Title: Triticum aestivum 4-alpha-glucanotransferase (LOC123043822)

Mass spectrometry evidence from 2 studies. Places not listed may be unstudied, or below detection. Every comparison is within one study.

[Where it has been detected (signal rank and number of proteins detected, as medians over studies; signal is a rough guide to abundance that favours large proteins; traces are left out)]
leaf; rank 450 of 4100 (1 study)
root; rank 900 of 6100 (1 study)

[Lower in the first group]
leaves of hydroponically grown wheat seedlings (cultivar Leningradskaya 6) | drought (20% PEG-6000, 8 days) vs control | 1.5x (n=3)